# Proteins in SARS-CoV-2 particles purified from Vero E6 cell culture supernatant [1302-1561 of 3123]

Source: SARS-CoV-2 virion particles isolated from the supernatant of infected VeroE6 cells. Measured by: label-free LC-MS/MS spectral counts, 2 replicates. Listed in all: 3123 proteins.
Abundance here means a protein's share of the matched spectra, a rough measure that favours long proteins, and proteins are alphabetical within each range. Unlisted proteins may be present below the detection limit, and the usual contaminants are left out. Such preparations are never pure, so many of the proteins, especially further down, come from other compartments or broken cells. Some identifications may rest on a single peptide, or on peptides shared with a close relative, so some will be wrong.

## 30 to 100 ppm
XP_007958306.1 (PREDICTED serine\threonine-protein kinase DCLK1 isoform X1); XP_007958371.1 (PREDICTED periostin isoform X1); XP_007958690.1 (PREDICTED suppressor of G2 allele of SKP1 homolog isoform X1); XP_007958721.1 (PREDICTED paraspeckle component 1); XP_007958835.1 (PREDICTED U2 small nuclear ribonucleoprotein B''); XP_007959008.1 (PREDICTED tripeptidyl-peptidase 2 isoform X1); XP_007959017.1 (PREDICTED coiled-coil domain-containing protein 168); XP_007959047.1 (PREDICTED sorting nexin-5 isoform X1); XP_007959074.1 (PREDICTED collagen alpha-1(IV) chain isoform X1).
XP_007959162.1 (PREDICTED DEAD-box ATP-dependent RNA helicase 37-like); XP_007959306.1 (PREDICTED solute carrier family 12 member 7 isoform X1); XP_007959380.1 (PREDICTED FAST kinase domain-containing protein 3); XP_007960118.1 (PREDICTED tumor necrosis factor receptor superfamily member 10B isoform X1); XP_007960297.1 (PREDICTED testis-expressed sequence 15 protein isoform X1); XP_007960363.1 (PREDICTED proline synthase co-transcribed bacterial homolog protein); XP_007960519.1 (PREDICTED DNA polymerase beta isoform X1); XP_007960963.1 (PREDICTED tetraspanin-14 isoform X1); XP_007961263.1 (PREDICTED dnaJ homolog subfamily C member 9).
XP_007961336.1 (PREDICTED pterin-4-alpha-carbinolamine dehydratase isoform X1); XP_007961421.1 (PREDICTED LOW QUALITY PROTEIN vacuolar protein sorting-associated protein 26A); XP_007961427.1 (PREDICTED ATP-dependent RNA helicase DDX50 isoform X1); XP_007961545.1 (PREDICTED ankyrin-3 isoform X1); XP_007961725.1 (PREDICTED tankyrase-2); XP_007961950.1 (PREDICTED phosphatidylinositol 4-kinase type 2-alpha isoform X1); XP_007962055.1 (PREDICTED semaphorin-4G isoform X1); XP_007962097.1 (PREDICTED protein DPCD isoform X1); XP_007962202.1 (PREDICTED protein RRP5 homolog isoform X1).
XP_007962221.1 (PREDICTED STE20-like serine\threonine-protein kinase isoform X1); XP_007962693.1 (PREDICTED intersectin-1 isoform X1); XP_007962849.1 (PREDICTED CLIP-associating protein 1 isoform X7); XP_007962892.1 (PREDICTED band 4.1-like protein 5 isoform X1); XP_007963058.1 (PREDICTED LOW QUALITY PROTEIN unconventional myosin-VIIb); XP_007963266.1 (PREDICTED splicing factor, arginine\serine-rich 15 isoform X1); XP_007963433.1 (PREDICTED xin actin-binding repeat-containing protein 2 isoform X1); XP_007963944.1 (PREDICTED E3 ubiquitin-protein ligase listerin isoform X1); XP_007964002.1 (PREDICTED peptidyl-prolyl cis-trans isomerase-like 3).
XP_007964112.1 (PREDICTED abl interactor 2 isoform X1); XP_007964441.1 (PREDICTED actin-related protein 2\3 complex subunit 2 isoform X4); XP_007964651.1 (PREDICTED cullin-3 isoform X1); XP_007964813.1 (PREDICTED COP9 signalosome complex subunit 7b isoform X1); XP_007965262.1 (PREDICTED WAS protein family homolog 1 isoform X1); XP_007965596.1 (PREDICTED lymphocyte activation gene 3 protein isoform X1); XP_007965612.1 (PREDICTED ubiquitin carboxyl-terminal hydrolase 5 isoform X1); XP_007965646.1 (PREDICTED retinol-binding protein 5); XP_007966618.1 (PREDICTED prostaglandin reductase 1 isoform X1).
XP_007966818.1 (PREDICTED acidic leucine-rich nuclear phosphoprotein 32 family member B isoform X1); XP_007966855.1 (PREDICTED aldehyde dehydrogenase X, mitochondrial isoform X1); XP_007967753.1 (PREDICTED cystatin-B); XP_007967789.1 (PREDICTED ubiquilin-1 isoform X1); XP_007968277.1 (PREDICTED protein eva-1 homolog A isoform X1); XP_007968362.1 (PREDICTED dynactin subunit 1 isoform X1); XP_007968402.1 (PREDICTED Alstrom syndrome protein 1 isoform X1); XP_007968903.1 (PREDICTED DNA mismatch repair protein Msh2); XP_007969315.1 (PREDICTED uncharacterized protein LOC103220594).
XP_007969464.1 (PREDICTED dnaJ homolog subfamily C member 27 isoform X1); XP_007969741.1 (PREDICTED kinase D-interacting substrate of 220 kDa isoform X1); XP_007969881.1 (PREDICTED intraflagellar transport protein 172 homolog); XP_007969901.1 (PREDICTED heterogeneous nuclear ribonucleoprotein A1-like); XP_007970025.1 (PREDICTED 60S ribosomal protein L29-like, partial); XP_007970095.1 (PREDICTED eukaryotic translation initiation factor 4 gamma 1 isoform X5); XP_007970186.1 (PREDICTED fragile X mental retardation syndrome-related protein 1 isoform X1); XP_007970367.1 (PREDICTED programmed cell death protein 10 isoform X1); XP_007970512.1 (PREDICTED CD2-associated protein isoform X1).
XP_007970729.1 (PREDICTED 60S ribosomal protein L7-like 1 isoform X1); XP_007970771.1 (PREDICTED lipid phosphate phosphohydrolase 1 isoform X1); XP_007971418.1 (PREDICTED putative pre-mRNA-splicing factor ATP-dependent RNA helicase DHX16); XP_007971434.1 (PREDICTED ATP-binding cassette sub-family F member 1 isoform X1); XP_007971436.1 (PREDICTED guanine nucleotide-binding protein-like 1); XP_007971812.1 (PREDICTED GMP reductase 1); XP_007972158.1 (PREDICTED methyl-CpG-binding domain protein 2); XP_007972572.1 (PREDICTED cadherin-2 isoform X1); XP_007972924.1 (PREDICTED survival motor neuron protein isoform X1).
XP_007973127.1 (PREDICTED crk-like protein); XP_007973246.1 (PREDICTED clathrin heavy chain 2 isoform X1); XP_007973333.1 (PREDICTED LOW QUALITY PROTEIN glutathione S-transferase theta-2B-like); XP_007973585.1 (PREDICTED splicing factor 3A subunit 1); XP_007974115.1 (PREDICTED LOW QUALITY PROTEIN uncharacterized protein C22orf46 homolog); XP_007974371.1 (PREDICTED pannexin-2); XP_007974482.1 (PREDICTED betaine--homocysteine S-methyltransferase 1); XP_007974583.1 (PREDICTED LOW QUALITY PROTEIN heat shock 70 kDa protein 6); XP_007974620.1 (PREDICTED prefoldin subunit 2).
XP_007974649.1 (PREDICTED junctional adhesion molecule A); XP_007975028.1 (PREDICTED dihydrofolate reductase isoform X2); XP_007975207.1 (PREDICTED ras-related protein Rab-13); XP_007975385.1 (PREDICTED 40S ribosomal protein S23); XP_007975732.1 (PREDICTED rho-related GTP-binding protein RhoC); XP_007975873.1 (PREDICTED guanine nucleotide-binding protein G(k) subunit alpha); XP_007975948.1 (PREDICTED pre-mRNA-splicing factor 38B); XP_007976283.1 (PREDICTED N(G),N(G)-dimethylarginine dimethylaminohydrolase 1 isoform X1); XP_007976338.1 (PREDICTED cAMP-dependent protein kinase catalytic subunit beta isoform X1).
XP_007976687.1 (PREDICTED dedicator of cytokinesis protein 7 isoform X1); XP_007976755.1 (PREDICTED uncharacterized protein KIAA0825 homolog isoform X1); XP_007977341.1 (PREDICTED peptidyl-prolyl cis-trans isomerase H); XP_007977499.1 (PREDICTED peptidyl-prolyl cis-trans isomerase E isoform X1); XP_007977959.1 (PREDICTED regulator of chromosome condensation isoform X2); XP_007978000.1 (PREDICTED syntaxin-12); XP_007978075.1 (PREDICTED ribosomal protein S6 kinase alpha-1 isoform X1); XP_007978264.1 (PREDICTED 60S ribosomal protein L11); XP_007978967.1 (PREDICTED cytosolic acyl coenzyme A thioester hydrolase isoform X3).
XP_007979324.1 (PREDICTED putative homeodomain transcription factor 1); XP_007979566.1 (PREDICTED tensin-3 isoform X1); XP_007979622.1 (PREDICTED 2-oxoglutarate dehydrogenase, mitochondrial isoform X1); XP_007979732.1 (PREDICTED WD40 repeat-containing protein SMU1); XP_007980019.1 (PREDICTED chromobox protein homolog 3 isoform X1); XP_007980302.1 (PREDICTED serum paraoxonase\lactonase 3 isoform X1); XP_007980525.1 (PREDICTED endonuclease III-like protein 1 isoform X1); XP_007980682.1 (PREDICTED SRSF protein kinase 2 isoform X1); XP_007980692.1 (PREDICTED pseudouridylate synthase 7 homolog isoform X1).
XP_007981167.1 (PREDICTED aldo-keto reductase family 1 member B10-like); XP_007981184.1 (PREDICTED serine\arginine repetitive matrix protein 2 isoform X1); XP_007981282.1 (PREDICTED zinc finger CCCH-type antiviral protein 1 isoform X2); XP_007981464.1 (PREDICTED chloride channel protein 1); XP_007981846.1 (PREDICTED condensin-2 complex subunit G2); XP_007981847.1 (PREDICTED extended synaptotagmin-2 isoform X1); XP_007981898.1 (PREDICTED nuclear pore complex protein Nup205); XP_007982150.1 (PREDICTED lactotransferrin); XP_007984226.1 (PREDICTED protein TFG isoform X1).
XP_007984368.1 (PREDICTED 1,4-alpha-glucan-branching enzyme); XP_007984568.1 (PREDICTED sec1 family domain-containing protein 1 isoform X1); XP_007984650.1 (PREDICTED sorting nexin-6); XP_007984859.1 (PREDICTED glycogen phosphorylase, liver form isoform X1); XP_007984984.1 (PREDICTED exocyst complex component 5 isoform X1); XP_007985177.1 (PREDICTED G-protein coupled receptor family C group 5 member B isoform X1); XP_007985820.1 (PREDICTED cytochrome b-c1 complex subunit 2, mitochondrial); XP_007985872.1 (PREDICTED ATP-dependent RNA helicase DDX24); XP_007985886.1 (PREDICTED protein Z-dependent protease inhibitor).
XP_007986248.1 (PREDICTED dynactin subunit 5); XP_007986287.1 (PREDICTED PDZ and LIM domain protein 1-like, partial); XP_007986711.1 (PREDICTED zinc transporter 1); XP_007987265.1 (PREDICTED abnormal spindle-like microcephaly-associated protein isoform X1); XP_007988363.1 (PREDICTED axonemal dynein light chain domain-containing protein 1); XP_007988374.1 (PREDICTED E3 ubiquitin-protein ligase BRE1B isoform X1); XP_007988661.1 (PREDICTED syntaxin-4 isoform X1); XP_007988888.1 (PREDICTED protein NDRG2 isoform X1); XP_007988928.1 (PREDICTED integrin alpha-M isoform X1).
XP_007989473.1 (PREDICTED spermine synthase isoform X1); XP_007989522.1 (PREDICTED LOW QUALITY PROTEIN melanoma-associated antigen B5); XP_007989854.1 (PREDICTED PRA1 family protein 2); XP_007990484.1 (PREDICTED heterogeneous nuclear ribonucleoprotein H2); XP_007990569.1 (PREDICTED transcription elongation factor A protein-like 8); XP_007990607.1 (PREDICTED glycine receptor subunit alpha-4 isoform X1); XP_007991277.1 (PREDICTED translocon-associated protein subunit delta); XP_007991458.1 (PREDICTED GRIP1-associated protein 1); XP_007991573.1 (PREDICTED nuclear pore complex protein Nup93 isoform X1).
XP_007992058.1 (PREDICTED epithelial splicing regulatory protein 2 isoform X1); XP_007992148.1 (PREDICTED probable palmitoyltransferase ZDHHC1 isoform X1); XP_007992915.1 (PREDICTED thimet oligopeptidase); XP_007993386.1 (PREDICTED peptidyl-prolyl cis-trans isomerase NIMA-interacting 1); XP_007994080.1 (PREDICTED flap endonuclease 1); XP_007994448.1 (PREDICTED programmed cell death protein 2-like); XP_007994570.1 (PREDICTED potassium-transporting ATPase alpha chain 1); XP_007994712.1 (PREDICTED zinc finger protein 850 isoform X2); XP_007994892.1 (PREDICTED eukaryotic translation initiation factor 3 subunit K isoform X1).
XP_007994910.1 (PREDICTED delta(3,5)-Delta(2,4)-dienoyl-CoA isomerase, mitochondrial); XP_007994974.1 (PREDICTED transcription elongation factor SPT5 isoform X1); XP_007995009.1 (PREDICTED zinc finger protein 546 isoform X1); XP_007995671.1 (PREDICTED ferritin light chain); XP_007995756.1 (PREDICTED 60S ribosomal protein L13a isoform X1); XP_007995836.1 (PREDICTED DNA polymerase delta catalytic subunit isoform X1); XP_007996153.1 (PREDICTED myeloid-associated differentiation marker); XP_007996167.1 (PREDICTED U4\U6 small nuclear ribonucleoprotein Prp31); XP_007997136.1 (PREDICTED lysosome membrane protein 2).
XP_007997243.1 (PREDICTED enolase-phosphatase E1 isoform X1); XP_007997378.1 (PREDICTED estradiol 17-beta-dehydrogenase 11 isoform X1); XP_007997522.1 (PREDICTED eukaryotic translation initiation factor 4E isoform X1); XP_007997662.1 (PREDICTED bifunctional 3'-phosphoadenosine 5'-phosphosulfate synthase 1 isoform X1); XP_007997940.1 (PREDICTED lysosomal acid phosphatase); XP_007997948.1 (PREDICTED heat shock 70 kDa protein 4L); XP_007998292.1 (PREDICTED protein FAM198B); XP_007998308.1 (PREDICTED peptidyl-prolyl cis-trans isomerase D isoform X1); XP_007998411.1 (PREDICTED probable ATP-dependent RNA helicase DDX60 isoform X1).
XP_007998836.1 (PREDICTED transcription elongation factor A protein 1 isoform X1); XP_007998888.1 (PREDICTED inositol monophosphatase 3); XP_007998966.1 (PREDICTED ribosome biogenesis regulatory protein homolog); XP_007998977.1 (PREDICTED serine\threonine-protein kinase Sgk3 isoform X1); XP_007998988.1 (PREDICTED COP9 signalosome complex subunit 5); XP_007999229.1 (PREDICTED receptor-interacting serine\threonine-protein kinase 2 isoform X2); XP_007999302.1 (PREDICTED estradiol 17-beta-dehydrogenase 12); XP_007999409.1 (PREDICTED sperm-associated antigen 1); XP_008000237.1 (PREDICTED 28S ribosomal protein S28, mitochondrial).
XP_008000327.1 (PREDICTED aldo-keto reductase family 1 member C3-like); XP_008000411.1 (PREDICTED ATP synthase subunit gamma, mitochondrial isoform X1); XP_008001600.1 (PREDICTED UPF0160 protein MYG1, mitochondrial); XP_008001629.1 (PREDICTED poly(rC)-binding protein 2 isoform X3); XP_008001805.1 (PREDICTED SWI\SNF complex subunit SMARCC2 isoform X1); XP_008002347.1 (PREDICTED 60S ribosomal protein L32); XP_008002454.1 (PREDICTED protein arginine N-methyltransferase 3 isoform X1); XP_008002939.1 (PREDICTED aldehyde dehydrogenase, mitochondrial isoform X1); XP_008002993.1 (PREDICTED ATP-dependent RNA helicase DDX54 isoform X1).
XP_008003063.1 (PREDICTED replication factor C subunit 5); XP_008003243.1 (PREDICTED kinetochore-associated protein 1 isoform X1); XP_008003758.1 (PREDICTED endothelial differentiation-related factor 1); XP_008004645.1 (PREDICTED phosphoacetylglucosamine mutase isoform X1); XP_008004941.1 (PREDICTED LOW QUALITY PROTEIN midasin); XP_008005882.1 (PREDICTED sorting nexin-9 isoform X1); XP_008005899.1 (PREDICTED synaptotagmin-like protein 3 isoform X1); XP_008006071.1 (PREDICTED plakophilin-3); XP_008006224.1 (PREDICTED metal transporter CNNM4 isoform X1).
XP_008007318.1 (PREDICTED U8 snoRNA-decapping enzyme); XP_008007767.1 (PREDICTED large subunit GTPase 1 homolog); XP_008007932.1 (PREDICTED active breakpoint cluster region-related protein isoform X1); XP_008007972.1 (PREDICTED WD repeat-containing protein 81 isoform X1); XP_008008022.1 (PREDICTED peptidyl-prolyl cis-trans isomerase NIMA-interacting 4); XP_008008175.1 (PREDICTED phosphatidylinositol 4-phosphate 3-kinase C2 domain-containing subunit alpha); XP_008008266.1 (PREDICTED cysteine--tRNA ligase, cytoplasmic isoform X1); XP_008008890.1 (PREDICTED kinesin-like protein KIF1C); XP_008009591.1 (PREDICTED ankyrin repeat and fibronectin type-III domain-containing protein 1 isoform X1).
XP_008009785.1 (PREDICTED septin-9 isoform X4); XP_008009858.1 (PREDICTED phosphoribosyl pyrophosphate synthase-associated protein 1 isoform X3); XP_008009873.1 (PREDICTED exocyst complex component 7 isoform X1); XP_008010078.1 (PREDICTED G-protein coupled receptor family C group 5 member C isoform X1); XP_008010816.1 (PREDICTED bifunctional coenzyme A synthase isoform X1); XP_008010823.1 (PREDICTED V-type proton ATPase 116 kDa subunit a isoform 1 isoform X1); XP_008010875.1 (PREDICTED dnaJ homolog subfamily C member 7 isoform X1); XP_008010882.1 (PREDICTED kelch-like protein 10); XP_008010885.1 (PREDICTED peptidyl-prolyl cis-trans isomerase FKBP10 isoform X1).
XP_008011027.1 (PREDICTED growth factor receptor-bound protein 7 isoform X1); XP_008011089.1 (PREDICTED 60S ribosomal protein L23); XP_008012095.1 (PREDICTED cytochrome c-like); XP_008012098.1 (PREDICTED sal-like protein 4 isoform X1); XP_008012308.1 (PREDICTED LOW QUALITY PROTEIN WD repeat-containing protein 36); XP_008012464.1 (PREDICTED zinc finger protein 608 isoform X1); XP_008012726.1 (PREDICTED double-stranded RNA-binding protein Staufen homolog 1 isoform X1); XP_008012749.1 (PREDICTED leucine-rich repeat transmembrane neuronal protein 2 isoform X1); XP_008012797.1 (PREDICTED brefeldin A-inhibited guanine nucleotide-exchange protein 2 isoform X1).
XP_008012898.1 (PREDICTED histidine--tRNA ligase, cytoplasmic); XP_008013612.1 (PREDICTED vesicular integral-membrane protein VIP36); XP_008013630.1 (PREDICTED probable ATP-dependent RNA helicase DDX41); XP_008013681.1 (PREDICTED uncharacterized protein LOC103245083); XP_008013721.1 (PREDICTED sequestosome-1 isoform X1); XP_008013958.1 (PREDICTED transmembrane protein C15orf27 homolog); XP_008014529.1 (PREDICTED carbonic anhydrase 12 isoform X1); XP_008015332.1 (PREDICTED solute carrier family 12 member 6 isoform X1); XP_008015791.1 (PREDICTED ubiquitin-conjugating enzyme E2 K isoform X1).
XP_008016033.1 (PREDICTED regulation of nuclear pre-mRNA domain-containing protein 1B); XP_008016053.1 (PREDICTED beta-catenin-like protein 1); XP_008016510.1 (PREDICTED replication factor C subunit 2 isoform X1); XP_008016654.1 (PREDICTED mitochondrial fission 1 protein isoform X1); XP_008016666.1 (PREDICTED AP-1 complex subunit sigma-1A isoform X1); XP_008016964.1 (PREDICTED fascin); XP_008017008.1 (PREDICTED forkhead box protein K1 isoform X2); XP_008017667.1 (PREDICTED THO complex subunit 2 isoform X1); XP_008017691.1 (PREDICTED basic salivary proline-rich protein 2).
XP_008017980.1 (PREDICTED creatine kinase U-type, mitochondrial); XP_008018161.1 (PREDICTED rho-related GTP-binding protein RhoG isoform X1); XP_008018176.1 (PREDICTED ragulator complex protein LAMTOR1); XP_008018428.1 (PREDICTED serine\threonine-protein kinase PAK 1 isoform X1); XP_008018866.1 (PREDICTED cytoplasmic dynein 2 heavy chain 1 isoform X1); XP_008018907.1 (PREDICTED L-aminoadipate-semialdehyde dehydrogenase-phosphopantetheinyl transferase); XP_008018937.1 (PREDICTED acetyl-CoA acetyltransferase, mitochondrial); XP_008019256.1 (PREDICTED histone-lysine N-methyltransferase 2A isoform X1); XP_008019342.1 (PREDICTED porphobilinogen deaminase isoform X1).
XP_008019423.1 (PREDICTED alpha-tectorin isoform X1); XP_008019532.1 (PREDICTED uncharacterized protein LOC103248744); XP_008019944.1 (PREDICTED poly); YP_009725297.1 (leader protein) from Severe acute respiratory syndrome coronavirus 2; YP_009725298.1 from Severe acute respiratory syndrome coronavirus 2; YP_009725301.1 (3C-like proteinase) from Severe acute respiratory syndrome coronavirus 2; YP_009725304.1 from Severe acute respiratory syndrome coronavirus 2; YP_009725305.1 from Severe acute respiratory syndrome coronavirus 2.